DTYMK – dTMP kinase in Bos taurus [F1MJB1]

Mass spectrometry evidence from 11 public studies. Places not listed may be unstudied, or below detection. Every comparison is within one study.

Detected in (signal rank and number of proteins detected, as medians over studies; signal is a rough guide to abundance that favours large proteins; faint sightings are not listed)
blastocyst	#740 of 2300 (1 study)
sperm	#840 of 2500 (1 study)
embryo	#860 of 1700 (1 study)
MDBK cells	#1300 of 3100 (1 study)
MDBK cells (Bos taurus with Caprine alphaherpesvirus 1)	#1300 of 3100 (1 study)
8-12 cell embryo	#970 of 1600 (1 study)
4-6 cell embryo	#980 of 1600 (1 study)
cumulus cells	#1100 of 2100 (1 study)
myoblasts	#2300 of 4800 (1 study)
arcuate nucleus	#2500 of 4300 (1 study)
granulosa cells	#2800 of 4100 (1 study)
kidney	#3400 of 5200 (1 study)

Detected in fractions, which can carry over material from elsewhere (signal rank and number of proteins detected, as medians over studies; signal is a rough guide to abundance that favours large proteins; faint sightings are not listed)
endometrium, decellularized extracellular matrix	#460 of 1900 (1 study)
oviduct, decellularized extracellular matrix	#710 of 2500 (1 study)

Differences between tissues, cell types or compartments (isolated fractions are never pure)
Bos taurus decellularized extracellular matrix | endometrium vs oviduct | 1.6-fold higher (n=10)